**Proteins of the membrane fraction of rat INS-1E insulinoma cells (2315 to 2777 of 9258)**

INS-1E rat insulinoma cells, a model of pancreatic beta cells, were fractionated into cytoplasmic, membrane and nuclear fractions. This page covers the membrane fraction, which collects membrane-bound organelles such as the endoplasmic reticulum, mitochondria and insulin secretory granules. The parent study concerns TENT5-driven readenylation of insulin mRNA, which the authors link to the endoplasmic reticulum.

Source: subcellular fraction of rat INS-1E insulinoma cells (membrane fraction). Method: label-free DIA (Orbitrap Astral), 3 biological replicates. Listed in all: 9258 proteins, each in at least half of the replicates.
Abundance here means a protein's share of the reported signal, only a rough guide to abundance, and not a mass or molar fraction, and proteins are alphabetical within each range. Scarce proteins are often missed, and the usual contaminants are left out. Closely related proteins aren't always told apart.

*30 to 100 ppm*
gene	protein id	name
A0ABK0LXE8	A0ABK0LXE8	Ig-like domain-containing protein
A1bg	Q9EPH1	Alpha-1B-glycoprotein
A1cf	Q923K9	APOBEC1 complementation factor
Abcc1	Q8CG09	Multidrug resistance-associated protein 1
Abcc4	A0ABK0LI83	ATP binding cassette subfamily C member 4
Abhd11	D3ZXK4	sn-1-specific diacylglycerol lipase ABHD11
Abhd17c	B5DFK7	Alpha/beta hydrolase domain-containing protein 17C
Abhd4	D3ZAW4	(Lyso)-N-acylphosphatidylethanolamine lipase
Abi1	Q9QZM5	Abl interactor 1
Acbd4	A0A8L2UHQ5	Acyl-CoA binding domain containing 4
Acbd5	A0A8I6AH07	Acyl-CoA-binding domain-containing protein 5
Acin1	E9PST5	Apoptotic chromatin condensation inducer in the nucleus
Acox1	P07872	Peroxisomal acyl-coenzyme A oxidase 1
Actr3	Q4V7C7	Actin-related protein 3
Adnp	Q9JKL8	Activity-dependent neuroprotector homeobox protein
Adpgk	G3V784	ADP-dependent glucokinase
Aen	B2GUW6	Apoptosis-enhancing nuclease
Agfg1	Q4KLH5	Arf-GAP domain and FG repeat-containing protein 1
Ago2	A0A8I6ANG4	Protein argonaute-2
Aldoc	P09117	Fructose-bisphosphate aldolase C
Alg1	D4A5S6	Chitobiosyldiphosphodolichol beta-mannosyltransferase
Anapc2	F7EWF8	Anaphase-promoting complex subunit 2
Anapc5	A1L1K3	Anaphase-promoting complex subunit 5
Anapc7	D3ZIT4	Anaphase promoting complex subunit 7
Anp32a	Q5PPH9	Acidic leucine-rich nuclear phosphoprotein 32 family member
Anp32e	Q5XIE0	Acidic leucine-rich nuclear phosphoprotein 32 family member E
Ap1m2	A0A8Q5ZZY5	AP-1 complex subunit mu-2
Ap3b2	A0ABK0LB40	AP-3 complex subunit beta
Arb2a	A0A8I6GH74	ARB2 cotranscriptional regulator A
Arfrp1	Q63055	ADP-ribosylation factor-related protein 1
Arhgap1	A0A0G2JYR5	Rho GTPase activating protein 1
Arhgef12	A0A0G2K860	Rho guanine nucleotide exchange factor 12
Arid1a	D4A3E3	AT-rich interaction domain 1A
Arid4b	A0A0G2JVS0	AT-rich interaction domain 4B
Arl10	A0A8I6AS90	ADP-ribosylation factor like GTPase 10
Arl6	A0A8J8YB99	ADP-ribosylation factor-like protein 6
Armc1	B0BN83	Armadillo repeat-containing protein 1
Armcx2	Q642B5	Armadillo repeat containing, X-linked 2
Arpc4	A0A8I6ALX8	Actin-related protein 2/3 complex subunit 4
Ascc1	G3V619	Activating signal cointegrator 1 complex subunit 1
Atp8b1	D4AA47	Phospholipid-transporting ATPase IC
Atrn	Q99J86	Attractin
Atxn1l	D3ZBC4	Ataxin 1 like
B4galt1	G3V722	Beta-1,4-galactosyltransferase
Baiap2l1	Q3KR97	BAR/IMD domain-containing adapter protein 2-like 1
Baiap3	A0ABK0LCH6	BAI1-associated protein 3
Basp1	A0ABK0LPS0	Brain abundant, membrane attached signal protein 1
Bax	A0ABK0LZ45	BCL2 associated X, apoptosis regulator
Baz2b	A0ABK0L7Y4	Bromodomain adjacent to zinc finger domain, 2B
Bcl2	P49950	Apoptosis regulator Bcl-2
Bscl2	Q5FVJ6	Seipin
Bud23	B1H275	18S rRNA (guanine-N(7))-methyltransferase
C10h17orf75	D3ZEJ9	Similar to human chromosome 17 open reading frame 75
C12h12orf43	A0A8I6B0G7	Protein CUSTOS
C1galt1	Q9JJ05	Glycoprotein-N-acetylgalactosamine 3-beta-galactosyltransferase 1
C1qtnf1	Q5XIG2	Complement C1q tumor necrosis factor-related protein 1
C20h6orf136	A0ABK0LCS5	Similar to human chromosome 6 open reading frame 136
C2cd2l	A0A0G2K2V4	C2CD2-like
C2cd4c	A0ABK0LDH7	C2 calcium-dependent domain containing 4C
C5h1orf174	G3V981	Similar to human chromosome 1 open reading frame 174
C9h2orf49	Q5RJT0	Ashwin
Camk2d	A0A8I5ZUY3	calcium/calmodulin-dependent protein kinase
Casd1	M0R6Q0	CAS1 domain containing 1
Cbx4	A0A8I6ACN6	Chromobox 4
Ccdc167	A0ABK0M027	Coiled-coil domain-containing protein 167
Ccdc174	Q5PQS7	Coiled-coil domain-containing protein 174
Ccm2	B1H273	CCM2 scaffold protein
Ccnc	A0A8I5ZM04	Cyclin-C
Cd2ap	F1LRS8	CD2-associated protein
Cdca7l	Q4G059	Cell division cycle-associated 7-like protein
Cdca8	Q6AXW0	Borealin
Cdk11b	D4A3G2	Cyclin-dependent kinase 11B
Cdk12	Q3MJK5	Cyclin-dependent kinase 12
Cdk18	O35832	Cyclin-dependent kinase 18
Cdk8	A0A8I5ZVW8	Cyclin-dependent kinase 8
Cdkn2aip	Q5U2X0	CDKN2A-interacting protein
Cemip2	A0A0G2JZA7	hyaluronoglucosaminidase
Cep170	A0A0G2K315	Centrosomal protein 170
Cep170b	D4A1G8	Centrosomal protein 170B
Cfap20	A0A0H2UI05	Cilia and flagella associated protein 20
Chd7	D3ZAP7	Chromodomain-helicase-DNA-binding protein 7
Chtopl1	M0RDD7	Chromatin target of PRMT1-like 1
Cic	A0A8I6APH0	Protein capicua homolog
Clasp2	A0A8I5ZZH0	Cytoplasmic linker associated protein 2
Cldnd1	G3V674	Claudin domain containing 1
Clic5	A0ABK0LRK3	Chloride intracellular channel protein
Clu	P05371	Clusterin
Cnot10	Q5XIA4	CCR4-NOT transcription complex subunit 10
Cnot6l	A0A8I6A149	poly(A)-specific ribonuclease
Coro1a	Q91ZN1	Coronin-1A
Cox16	D3Z8B0	Cytochrome c oxidase assembly protein COX16 homolog, mitochondrial
Cox20	A0ABK0KZQ7	Cytochrome c oxidase assembly protein COX20, mitochondrial
Cox6a1	P10818	Cytochrome c oxidase subunit 6A1, mitochondrial
Cpsf2	A0A0G2KA08	Cleavage and polyadenylation specificity factor subunit 2
Creg1	B2GUX7	Cellular repressor of E1A-stimulated genes 1
Crnkl1	P63155	Crooked neck-like protein 1
Cstf3	F1M4W7	Cleavage stimulation factor subunit 3
Ctc1	A0A8I6AE77	CST complex subunit CTC1
Ctcf	Q9R1D1	Transcriptional repressor CTCF
Dach1	F1M0Y6	Dachshund family transcription factor 1
Dag1	F1M8K0	Dystroglycan 1
Dcaf1	A0ABK0LL35	DDB1 and CUL4 associated factor 1
Dcakd	Q6AY55	Dephospho-CoA kinase domain-containing protein
Dcp1b	D3ZZJ7	5'-(N(7)-methylguanosine 5'-triphospho)-[mRNA] hydrolase
Dctn4	Q9QUR2	Dynactin subunit 4
Derl2	A0A8I6GIB4	Derlin
Dgkh	A0A8I5ZJG9	Diacylglycerol kinase
Dhodh	Q63707	Dihydroorotate dehydrogenase (quinone), mitochondrial
Dhrs13	A0ABK0LED0	Dehydrogenase/reductase 13
Dhx9	A0A8I6ABZ7	ATP-dependent RNA helicase A
Dis3	A0ABK0M143	DIS3 homolog, exosome endoribonuclease and 3'-5' exoribonuclease
Dnajc2	Q7TQ20	DnaJ homolog subfamily C member 2
Dnajc6	A0A0G2JY26	Auxilin
Dnm2	P39052	Dynamin-2
Dpm3	D3ZIJ5	Dolichol-phosphate mannosyltransferase subunit 3
Dync1i2	Q62871	Cytoplasmic dynein 1 intermediate chain 2
Dync1li2	Q62698	Cytoplasmic dynein 1 light intermediate chain 2
Dzip3	A0A8I6ABW2	RING-type E3 ubiquitin transferase
Ebp	Q9JJ46	3-beta-hydroxysteroid-Delta(8),Delta(7)-isomerase
Ecpas	A0A8I5ZR65	Ecm29 proteasome adaptor and scaffold
Eif4e2	A0A8I5YC42	Cholinergic receptor nicotinic gamma subunit
Eif6	Q3KRD8	Eukaryotic translation initiation factor 6
Elob	P62870	Elongin-B
Elovl1	A0A1B0GWP1	Elongation of very long chain fatty acids protein 1
Elovl6	Q920L6	Very long chain fatty acid elongase 6
ENSRNOG00000069417	A0A8I5ZR40	Importin subunit alpha
Entpd5	Q6P6S9	Ectonucleoside triphosphate diphosphohydrolase 5
Eogt	Q5NDL0	EGF domain-specific O-linked N-acetylglucosamine transferase
Eps15l1	D3ZJR1	Epidermal growth factor receptor substrate 15-like 1
Eps8	F1M3L7	Epidermal growth factor receptor kinase substrate 8
Erc1	A0A8I6GKZ4	ELKS/RAB6-interacting/CAST family member 1
Esf1	Q76MT4	ESF1 homolog
Ethe1	A6J903	Persulfide dioxygenase ETHE1, mitochondrial
Fahd2a	B2RYW9	Oxaloacetate tautomerase Fahd2a, mitochondrial
Fam111a	D4A8N0	FAM111 trypsin like peptidase A
Fam133b	Q505I5	Protein FAM133B
Fam76a	D3ZEU8	Family with sequence similarity 76, member A
Farsb	Q68FT7	Phenylalanine--tRNA ligase beta subunit
Fibp	A0A8J8Y8E0	FGF1 intracellular binding protein
Foxa2	A0ABK0L5M1	Forkhead box A2
Fstl4	A0A8I5ZYD0	Follistatin-like 4
Fut11	Q68FV3	GDP-fucose protein O-fucosyltransferase 4
Gar1	Q6AYA1	H/ACA ribonucleoprotein complex subunit 1
Gatad2a	A0ABK0LDI1	GATA zinc finger domain containing 2A
Gdi1	P50398	Rab GDP dissociation inhibitor alpha
Gdi2	P50399	Rab GDP dissociation inhibitor beta
Gfm2	Q5BJP6	Ribosome-releasing factor 2, mitochondrial
Gnl3l	D3ZMZ9	G protein nucleolar 3 like
Golga1	D4A6K4	Golgin subfamily A member 1
Golim4	A0ABK0LLE8	Golgi integral membrane protein 4
Golt1a	D3ZFB0	Golgi transport 1A
Gorasp1	O35254	Golgi reassembly-stacking protein 1
Gorasp2	F6T071	Golgi reassembly stacking protein 2
Gpc4	Q642B0	Glypican 4
Gpr108	Q6P6V6	Protein GPR108
Gpt2	A0A0G2JV84	alanine transaminase
Gsk3b	A0A0G2JSH4	Glycogen synthase kinase-3 beta
Gtpbp1	D2XV59	GTP-binding protein 1
Guf1	D3ZHF8	GTP binding elongation factor GUF1
H2az1	P0C0S7	Histone H2A.Z
Hars1	A0A8J8YFS5	Histidine--tRNA ligase, cytoplasmic
Hdgf	Q8VHK7	Hepatoma-derived growth factor
Heatr5b	A0A8I6GJQ5	HEAT repeat-containing protein 5B
Herpud1	A0A8I6B3C5	Homocysteine inducible ER protein with ubiquitin like domain 1
Hibch	A0A8I6A0J8	3-hydroxyisobutyryl-CoA hydrolase
Hmg20a	A0A8I6ATE6	High mobility group protein 20A
Hmgb3	A0A0G2JVF5	High mobility group box 3 like 1
Hmgcl	P97519	Hydroxymethylglutaryl-CoA lyase, mitochondrial
Hmgcr	P51639	3-hydroxy-3-methylglutaryl-coenzyme A reductase
Hmmr	A0A0G2JXY1	Hyaluronan-mediated motility receptor
Hspa12a	D3ZC55	Heat shock 70 kDa protein 12A
Icmt	Q9WVM4	Protein-S-isoprenylcysteine O-methyltransferase
Insm1	A0A8I6GJX9	INSM transcriptional repressor 1
Ints10	A0ABK0LN25	Integrator complex subunit 10
Ints13	D4A6N9	Integrator complex subunit 13
Ints8	A0A0G2K0V1	Integrator complex subunit 8
Ints9	A0A8I6A9P4	Integrator complex subunit 9
Irf2bpl	Q5EIC4	Probable E3 ubiquitin-protein ligase IRF2BPL
Irgm2	A0ABK0LBB2	Immunity-related GTPase family M member 2
Iscu	B2RZ79	Iron-sulfur cluster assembly enzyme ISCU
Isl1	P61374	Insulin gene enhancer protein ISL-1
Itga3	D3ZCG9	Integrin alpha-3
Itpr1	A0A8J8XAG4	Inositol 1,4,5-trisphosphate receptor
Jakmip1	Q3SWS9	Janus kinase and microtubule-interacting protein 1
Kansl1	A0A8I6AJF7	KAT8 regulatory NSL complex subunit 1
Kars1	A0A8I5ZPX4	Lysine--tRNA ligase
Kat2a	D4ACX5	Histone acetyltransferase
Keap1	P57790	Kelch-like ECH-associated protein 1
Kiaa0319l	A0A8I6APE1	KIAA0319 like
Klc2	A0A8I5Y868	Kinesin light chain
Krt8	Q10758	Keratin, type II cytoskeletal 8
L2hgdh	D3ZVS2	L-2-hydroxyglutarate dehydrogenase, mitochondrial
Las1l	A0A096MJM8	LAS1-like, ribosome biogenesis factor
Letmd1	B0K026	LETM1 domain containing 1
Lgmn	Q9R0J8	Legumain
Lin7a	Q9Z250	Protein lin-7 homolog A
Lmbrd1	Q6AZ61	Lysosomal cobalamin transport escort protein LMBD1
Lonp2	Q3MIB4	Lon protease homolog 2, peroxisomal
Lrch1	A0A8I5Y080	Leucine rich repeats and calponin homology domain containing 1
Lrch4	E9PSW6	Leucine rich repeats and calponin homology domain containing 4
Lrrc41	Q5M9H1	Leucine-rich repeat-containing protein 41
Lrrc8a	Q4V8I7	Volume-regulated anion channel subunit LRRC8A
Lsm14a	A0A096MJY7	LSM14A mRNA processing body assembly factor
Lsm8	A6IE42	U6 snRNA-associated Sm-like protein LSm8
Ltn1	F1M9Q3	E3 ubiquitin-protein ligase listerin
Luzp1	G3V7L9	Leucine zipper protein 1
Madd	A0A8L2Q8M9	MAP kinase-activating death domain protein
Man2b2	A0A0G2K8F6	Alpha-mannosidase
Map1s	P0C5W1	Microtubule-associated protein 1S
Marchf5	F7FGS9	E3 ubiquitin-protein ligase MARCHF5
Mark4	D4A6T9	MAP/microtubule affinity-regulating kinase 4
Mboat2	Q3T1J2	Membrane-bound glycerophospholipid O-acyltransferase 2
Mcee	A0A8I6AMQ5	Methylmalonyl CoA epimerase
Mdn1	A0A0G2K9L9	Midasin
Med1	A0A8I6AC46	Mediator of RNA polymerase II transcription subunit 1
Med17	D4ABU0	Mediator of RNA polymerase II transcription subunit 17
Med24	A0A8L2Q599	Mediator of RNA polymerase II transcription subunit 24
Mest	Q6P5P5	Mesoderm-specific transcript homolog protein
Mettl9	D3ZZ04	Methyltransferase 9, His-X-His N1(pi)-histidine
Mff	A0A0G2K8F3	Mitochondrial fission factor
Mfsd1	D3ZV75	Lysosomal dipeptide transporter MFSD1
Mfsd10	A0A8I5ZZQ6	Major facilitator superfamily domain-containing protein 10
Mgat5	Q08834	Alpha-1,6-mannosylglycoprotein 6-beta-N-acetylglucosaminyltransferase A
Mief1	Q5XIS8	Mitochondrial dynamics protein MID51
Mllt1	M0R462	MLLT1, super elongation complex subunit
Mmaa	A0ABK0LT57	Metabolism of cobalamin associated A
Mpp2	D3ZAA9	MAGUK p55 subfamily member 2
Mrpl2	Q498T4	Large ribosomal subunit protein uL2m
Mrpl34	F7FGS0	Large ribosomal subunit protein bL34m
Mrpl52	A0ABK0LDF4	Large ribosomal subunit protein mL52
Mrps30	A0A8I6AUY4	Mitochondrial ribosomal protein S30
Mt-cyb	P00159	Cytochrome b
Mtarc2	O88994	Mitochondrial amidoxime reducing component 2
Mtbp	D4AB60	MDM2 binding protein
Mtfr1l	Q5XII9	Mitochondrial fission regulator 1-like
Mthfd1	P27653	C-1-tetrahydrofolate synthase, cytoplasmic
Myo1b	Q05096	Unconventional myosin-Ib
Myo1d	Q63357	Unconventional myosin-Id
Naa15	D3ZD89	N(alpha)-acetyltransferase 15, NatA auxiliary subunit
Naa16	M0RC73	N(alpha)-acetyltransferase 16, NatA auxiliary subunit
Naa25	Q6QI44	N-alpha-acetyltransferase 25, NatB auxiliary subunit
Naa30	D3ZWS6	N-alpha-acetyltransferase 30
Nadk2	Q1HCL7	NAD kinase 2, mitochondrial
Nbn	Q9JIL9	Nibrin
Ncapg	D3ZD72	Non-SMC condensin I complex, subunit G
Ncapg2	A0ABK0LYU6	Non-SMC condensin II complex, subunit G2
Ncbp2	B1WC40	Nuclear cap-binding protein subunit 2
Ncbp2as2	A0A8I5ZKK5	NCBP2 antisense 2 (head to head)
Ndufa3	A0A0G2KAA3	NADH dehydrogenase [ubiquinone] 1 alpha subcomplex subunit 3
Ndufaf3	O08776	NADH dehydrogenase [ubiquinone] 1 alpha subcomplex assembly factor 3
Ndufaf7	A0ABK0L4F1	Protein arginine methyltransferase NDUFAF7
Ndufs6	D3ZCZ9	NADH dehydrogenase [ubiquinone] iron-sulfur protein 6, mitochondrial
Nedd1	D3ZAH3	NEDD1 gamma-tubulin ring complex targeting factor
Nedd8	Q71UE8	Ubiquitin-like protein NEDD8
Noct	Q9ET55	Nocturnin
Nol7	D3ZAQ6	Nucleolar protein 7
Npepps	F1M9V7	Aminopeptidase
Nsd2	D4A9J4	Nuclear receptor binding SET domain protein 2
Nsd3	A0A0G2K001	Nuclear receptor binding SET domain protein 3
Nsmce1	Q499U6	Non-structural maintenance of chromosomes element 1 homolog
Nsrp1	Q4FZU3	Nuclear speckle splicing regulatory protein 1
Nudt19	Q6AYD9	Acyl-coenzyme A diphosphatase NUDT19
Ociad1	Q5XIG4	OCIA domain-containing protein 1
Opa3	A0A8I6AQB7	Outer mitochondrial membrane lipid metabolism regulator OPA3
Osbpl9	F1LRE5	Oxysterol-binding protein
Oxa1l	D3ZRH1	OXA1L, mitochondrial inner membrane protein
Paics	P51583	Bifunctional phosphoribosylaminoimidazole carboxylase/phosphoribosylaminoimidazole succinocarboxamide synthetase
Parl	Q3B8P0	Presenilin-associated rhomboid-like protein, mitochondrial
Parn	A0A8J8Y7Y5	Poly(A)-specific ribonuclease PARN
Paxip1	A0ABK0LRR2	PAX-interacting protein 1
Pbld	Q68G31	Phenazine biosynthesis-like domain-containing protein
Pcf11	A0A8I6GJT1	Pre-mRNA cleavage complex 2 protein Pcf11
Pcgf2	A6HIL7	Polycomb group RING finger protein 2
Pdlim7	Q9Z1Z9	PDZ and LIM domain protein 7
Pecr	Q9WVK3	Peroxisomal trans-2-enoyl-CoA reductase
Pelo	Q5XIP1	Protein pelota homolog
Pex3	Q9JJK4	Peroxisomal biogenesis factor 3
Pex6	P54777	Peroxisomal ATPase PEX6
Pfkfb2	Q9JJH5	6-phosphofructo-2-kinase/fructose-2,6-bisphosphatase 2
Pfkp	P47860	ATP-dependent 6-phosphofructokinase, platelet type
Pi4ka	O08662	Phosphatidylinositol 4-kinase alpha
Pigu	Q8CHJ1	GPI-anchor transamidase component PIGU
Pin1	A0ABK0KWT6	Peptidyl-prolyl cis-trans isomerase
Pip4k2c	G3V9W5	Phosphatidylinositol 5-phosphate 4-kinase type-2 gamma
Pip4p2	Q4V888	Type 2 phosphatidylinositol 4,5-bisphosphate 4-phosphatase
Pithd1	A0A8I6AJ04	PITH domain-containing protein 1
Plbd2	Q4QQW8	Putative phospholipase B-like 2
Pllp	P47987	Plasmolipin
Plpp1	O08564	Phospholipid phosphatase 1
Plscr3	Q6QBQ4	Phospholipid scramblase 3
Poglut1	G3V9D0	Protein O-glucosyltransferase 1
Poglut2	A0A8I6AI78	Protein O-glucosyltransferase 2
Polb	P06766	DNA polymerase beta
Poldip2	A0A8I6A984	DNA polymerase delta interacting protein 2
Pole2	D4ABZ5	DNA polymerase epsilon subunit
Polr2c	Q5EB90	DNA-directed RNA polymerase II subunit RPB3
Pomgnt1	Q5XIN7	Protein O-linked-mannose beta-1,2-N-acetylglucosaminyltransferase 1
Pomgnt2	Q5NDF0	Protein O-linked-mannose beta-1,4-N-acetylglucosaminyltransferase 2
Ppa2	D4A830	inorganic diphosphatase
Prkaa1	P54645	5'-AMP-activated protein kinase catalytic subunit alpha-1
Prkag2	A0A140UHX4	Protein kinase AMP-activated non-catalytic subunit gamma 2
Prkrip1	A0ABK0LUQ0	PRKR interacting protein 1
Psma2	P17220	Proteasome subunit alpha type-2
Psma3	P18422	Proteasome subunit alpha type-3
Psmb2	P40307	Proteasome subunit beta type-2
Psmb5	G3V7Q6	Proteasome subunit beta
Ptp4a2	Q6P9X4	Protein tyrosine phosphatase type IVA 2
Pttg1ip	Q6P767	Pituitary tumor-transforming gene 1 protein-interacting protein
Pum1	A0ABK0LB20	Pumilio homolog 1
Pum2	A0A0G2K8F9	Pumilio RNA-binding family member 2
Pxmp4	P59382	Peroxisomal membrane protein 4
Pym1	A0ABK0LHF8	PYM homolog 1, exon junction complex associated factor
Qars1	Q66H61	Glutamine--tRNA ligase
Qki	Q91XU1	KH domain-containing RNA-binding protein QKI
Qsox1	Q6IUU3	Sulfhydryl oxidase 1
Rab27b	Q99P74	Ras-related protein Rab-27B
Rab30	Q5BK72	RAB30, member RAS onco family
Rab3gap1	A0A8I6A7Y5	Rab3 GTPase-activating protein catalytic subunit
Rab4b	P51146	Ras-related protein Rab-4B
Rab5a	A0A8I5ZS76	small monomeric GTPase
Rad18	A0JPN0	E3 ubiquitin-protein ligase RAD18
Ralgapb	A0A0G2K0K8	Ral GTPase activating protein non-catalytic subunit beta
Rap2b	P61227	Ras-related protein Rap-2b
Rapgef4	A0A8I6A857	Rap guanine nucleotide exchange factor 4
Rbm19	A0ABK0LLW4	RNA binding motif protein 19
Rbm47	Q66H68	RNA-binding protein 47
Rcor2	A0A8L2UQT1	REST corepressor 2
Rdx	A0A0G2K095	Radixin
Rfx2	A0A0G2K7V5	DNA-binding protein RFX2
Rhot2	Q7TSA0	Mitochondrial Rho GTPase 2
Rif1	A0A8I6AHX2	Telomere-associated protein RIF1
Rnasek	A0A8I5ZM61	BPTF-associated chromatin complex component 1
Rnf213	A0A8I6AKP6	Ring finger protein 213
Rpap3	Q68FQ7	RNA polymerase II-associated protein 3
Rprd2	A0A0G2JTD1	Regulation of nuclear pre-mRNA domain containing 2
Rras	D3Z8L7	Ras-related protein R-Ras
Rsbn1l	A0A8I6AD71	Round spermatid basic protein 1-like
Rsl1d1	A0A0G2JY68	Ribosomal L1 domain-containing protein 1
Rsrc2	Q5PQR4	Arginine/serine-rich coiled-coil protein 2
Rtf1	A0A8I6AGX2	RNA polymerase-associated protein RTF1 homolog
Rundc3b	Q3B7K9	RUN domain-containing protein 3B
Sars2	D3ZM09	Serine--tRNA ligase, mitochondrial
Scamp2	A0A8I6GL39	Secretory carrier-associated membrane protein
Scamp5	Q9JKE3	Secretory carrier-associated membrane protein 5
Scarf2	D3ZBQ5	Scavenger receptor class F, member 2
Sco1	A0ABK0LFJ4	Synthesis of cytochrome C oxidase 1
Sec23ip	G3V8Q8	SEC23-interacting protein
Senp3	A0A8I6AGU4	SUMO specific peptidase 3
Septin9	A0A8I5ZNH9	Septin-9
Setd3	G3V6U9	Actin-histidine N-methyltransferase
Sigmar1	Q9R0C9	Sigma non-opioid intracellular receptor 1
Skic2	A0ABK0KVJ4	SKI2 subunit of superkiller complex
Skic3	D3ZL50	SKI3 subunit of superkiller complex
Skp1	Q6PEC4	S-phase kinase-associated protein 1
Slc24a2	O54701	Sodium/potassium/calcium exchanger 2
Slc25a17	A0A8I6AJI4	Peroxisomal membrane protein PMP34
Slc25a46	Q5EB62	Mitochondrial outer membrane protein SLC25A46
Slc25a51	Q52KK3	Mitochondrial nicotinamide adenine dinucleotide transporter SLC25A51
Slc30a6	A0A8J8YBF1	Zinc transporter 6
Slc31a1	Q9JK41	High affinity copper uptake protein 1
Slc35c1	A0ABK0LPT0	Solute carrier family 35 member C1
Slc36a1	Q924A5	Proton-coupled amino acid transporter 1
Slc38a7	Q6JWR2	Sodium-coupled neutral amino acid transporter 7
Slc39a7	Q6MGB4	Zinc transporter SLC39A7
Slc43a2	A0A8I6AUR9	Large neutral amino acids transporter small subunit 4
Slc6a8	P28570	Sodium- and chloride-dependent creatine transporter 1
Sltm	A0A0G2K904	SAFB-like transcription modulator
Smarcd1	D3ZBS9	SWI/SNF related, matrix associated, actin dependent regulator of chromatin, subfamily d, member 1
Smc5	A0A0G2K4T5	Structural maintenance of chromosomes protein 5
Snrnp27	D3ZR17	U4/U6.U5 small nuclear ribonucleoprotein 27 kDa protein
Snrnp40	D4A944	U5 small nuclear ribonucleoprotein 40 kDa protein
Sntb2	D3ZMX6	Beta-2-syntrophin
Snx25	A0A8I6ABR0	Sorting nexin 25
Snx4	E9PU13	Sorting nexin 4
Snx9	A0A8I6A3C7	Sorting nexin 9
Sod1	P07632	Superoxide dismutase [Cu-Zn]
Spryd7	Q5M7T2	SPRY domain-containing protein 7
Spty2d1	A0A8I6AF29	Protein SPT2 homolog
Ssbp1	P28042	Single-stranded DNA-binding protein, mitochondrial
Stk38l	A0A0G2JT94	non-specific serine/threonine protein kinase
Stn1	A0A0H2UHR9	CST complex subunit STN1
Strip1	G3V8E2	Striatin-interacting protein 1
Stx16	D3Z9R7	Syntaxin 16
Stx1a	P32851	Syntaxin-1A
Stx3	Q08849	Syntaxin-3
Stxbp5	Q9WU70	Syntaxin-binding protein 5
Suds3	M0RBT5	SDS3 homolog, SIN3A corepressor complex component
Supt5h	A0A1W2Q689	Transcription elongation factor SPT5
Supt6h	A0A0G2K0J0	Transcription elongation factor SPT6
Syn1	P09951	Synapsin-1
Syne1	A0ABK0LEP2	Spectrin repeat containing nuclear envelope protein 1
Synj2bp	Q9WVJ4	Synaptojanin-2-binding protein
Sys1	D3ZY25	Protein SYS1 homolog
Syt13	A0A0G2JSJ4	Synaptotagmin 13
Taf1	A0A8I6A7M0	Transcription initiation factor TFIID subunit
Taf5	D3ZH66	Transcription initiation factor TFIID subunit 5
Taok1	F1M9G6	non-specific serine/threonine protein kinase
Tead1	A0A0G2K2N3	TEA domain transcription factor 1
Tenm3	A0A8I6ABL2	Teneurin-3
Tex2	G3V9L1	Testis expressed 2
Tex54	B0BNI2	Testis expressed 54
Tfb1m	A0A0G2JZ68	rRNA adenine N(6)-methyltransferase
Timm10	P62074	Mitochondrial import inner membrane translocase subunit Tim10
Tjp1	A0A0G2K2P5	Tight junction protein ZO-1
Tjp2	A0A8I6GLX8	Tight junction protein 2
Tlcd3a	A0A8I5ZT44	TLC domain containing 3A
Tll1	D3Z8U5	Metalloendopeptidase
Tmed1	Q5BK85	Transmembrane emp24 domain-containing protein 1
Tmem130	A0ABK0M060	Transmembrane protein 130
Tmem147	Q2TA63	BOS complex subunit TMEM147
Tmem167b	D3ZSX4	Protein kish
Tmem184a	A0A8L2UH93	Transmembrane protein 184A
Tmem186	Q4KLZ1	Transmembrane protein 186
Tmem205	D3ZJZ0	Transmembrane protein 205
Tmem245	D3ZXD8	Transmembrane protein 245
Tmem263	A0A8I6AQR3	Transmembrane protein 263
Tmem38a	A6ZIQ8	Trimeric intracellular cation channel type A
Tmem63b	A0ABK0LLA6	Transmembrane protein 63B
Tmem65	A0A8I6AVM0	Transmembrane protein 65
Tmem68	D3ZF19	Transmembrane protein 68
Tmem87b	D4A7B6	Transmembrane protein 87B
Tmem9b	D3ZW49	TMEM9 domain family, member B
Tnpo2	D3ZER6	Transportin 2
Tom1	F7EYC4	Target of myb1 membrane trafficking protein
Tox4	A6KEH2	TOX high mobility group box family member 4
Triqk	Q5EB66	Triple QxxK/R motif-containing protein
Tspan3	A0ABK0M680	Tetraspanin-3
Ttc17	B5DEL3	Tetratricopeptide repeat protein 17
Ttc7b	A0A0G2JXJ6	Tetratricopeptide repeat domain 7B
Tubgcp4	A0A8I6GK03	Gamma-tubulin complex component
U2af1l4	Q7TP17	Splicing factor U2AF 26 kDa subunit
Uchl5	A0ABK0LG34	Ubiquitin carboxyl-terminal hydrolase
Uimc1	Q5PQK4	BRCA1-A complex subunit RAP80
Uqcrh	Q5M9I5	Cytochrome b-c1 complex subunit 6, mitochondrial
Use1	A0A8I6A1D9	Vesicle transport protein USE1
Usp11	A0A8L2QN44	ubiquitinyl hydrolase 1
Usp14	F7EK08	Ubiquitin carboxyl-terminal hydrolase
Usp19	A0A8I6AF46	ubiquitinyl hydrolase 1
Usp34	A0A8I5ZT30	ubiquitinyl hydrolase 1
Usp36	A0A0G2K033	ubiquitinyl hydrolase 1
Usp46	F1M625	Ubiquitin carboxyl-terminal hydrolase 46
Vma21	A0ABK0M2Z8	Vacuolar ATPase assembly factor VMA21
Vps26c	A0A8I6A9V7	Vacuolar protein sorting-associated protein 26C
Vps41	A0A8I5ZWM9	Vacuolar protein sorting-associated protein 41 homolog
Vps51	F1M4I4	Vacuolar protein sorting-associated protein 51 homolog
Vps8	D4A5F7	VPS8 subunit of CORVET complex
Wdhd1	D3ZN63	WD repeat and HMG-box DNA-binding protein 1
Wdr37	A0A8I6AE33	WD repeat-containing protein 37
Wnt4	A0ABZ3NNE1	Protein Wnt
Xpo4	A0ABK0LER7	Exportin-4
Xrcc6	E9PT85	X-ray repair cross complementing 6
Xylt2	A6HI66	Xylosyltransferase 2
Zbtb7a	G3V8P6	Zinc finger and BTB domain-containing protein 7A
Zc3h4	A0A8I6G746	Zinc finger CCCH-type containing 4
Zc3h7a	D3ZP12	Zinc finger CCCH type containing 7 A
Zcchc9	A0A0G2K555	Zinc finger CCHC-type containing 9
Zfp346	A0A0G2K7Z1	Zinc finger protein 346
Zfp385a	B2RYC6	Zinc finger protein 385A
Zfp91	F1MAJ8	E3 ubiquitin-protein ligase ZFP91
Zfyve9	D3ZDC7	Zinc finger FYVE domain-containing protein
Zmynd8	A0A8I6A294	Zinc finger, MYND-type containing 8
Znf8	E9PT35	Zinc finger protein 8
Zranb2	O35986	Zinc finger Ran-binding domain-containing protein 2